## ZSWIM3, Zinc finger SWIM domain-containing protein 3, Homo sapiens [Q96MP5]

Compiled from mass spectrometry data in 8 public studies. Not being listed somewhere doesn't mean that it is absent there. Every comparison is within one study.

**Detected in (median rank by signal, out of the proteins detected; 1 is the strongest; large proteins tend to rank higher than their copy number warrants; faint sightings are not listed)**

  blastocyst	rank 3100 of 5800 (1 study)
  2-cell embryo	rank 3700 of 6100 (1 study)
  D283 Med cells	rank 5400 of 9600 (1 study)
  1321N1 cells	rank 6800 of 11000 (1 study)

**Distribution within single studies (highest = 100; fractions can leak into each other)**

  MCF7 cells 100, MDA-MB-157 cells 99, HCC38 cells 98, HCC1419 cells 87, down to CAL-51 cells 52

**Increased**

  early-stage non-small cell lung cancer tumours | large cell neuroendocrine carcinoma vs adenocarcinoma | 1.4× (n=10)

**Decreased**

  H9 human embryonic stem cells differentiating into induced neurons by NGN2 induction | day 1 vs day 0 of neuronal differentiation | 1.5× (n=2)
  H9 human embryonic stem cells differentiating into induced neurons by NGN2 induction | day 2 vs day 0 of neuronal differentiation | 1.6× (n=2)
  H9 human embryonic stem cells differentiating into induced neurons by NGN2 induction | day 6 vs day 0 of neuronal differentiation | 1.5× (n=2)
  human naive pluripotent stem cells differentiated in 2D culture toward trophectoderm | 2% DMSO vs N2B27 medium without DMSO | 2.1×

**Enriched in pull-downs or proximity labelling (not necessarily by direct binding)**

  GFP-Trap pull-downs from human HEK293 cells overexpressing EGFP-tagged constructs | EGFP-MAST1 truncation mast116 pull-down vs EGFP alone | quantified only in MAST1 trunc 116 (n=3)
  GFP-Trap pull-downs from human HEK293 cells overexpressing EGFP-tagged constructs | EGFP-MAST1 truncation mast168 pull-down vs EGFP alone | quantified only in MAST1 trunc 168 (n=3)